Title: Igkv5-43, Immunoglobulin kappa chain variable 5-43 in Mus musculus

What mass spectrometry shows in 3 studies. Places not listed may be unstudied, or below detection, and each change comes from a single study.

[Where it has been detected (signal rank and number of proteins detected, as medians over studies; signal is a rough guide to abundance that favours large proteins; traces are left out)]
- afferent mesenteric lymph | no. 91 of 330 (1 study)
- efferent mesenteric lymph | no. 130 of 350 (1 study)

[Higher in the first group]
- endurance exercise vs no exercise, both on a high-fat diet, in blood plasma of male C57BL/6J mice: 2.1-fold (n=11)

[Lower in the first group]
- high-fat diet vs chow diet, both without exercise, in blood plasma of male C57BL/6J mice: 1.6-fold (n=11)

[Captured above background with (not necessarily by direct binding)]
- anti-TPR IP vs control rabbit serum IP, in immunoprecipitates from wild-type E16.5 foetal testes of mice: 2.6-fold (n=3)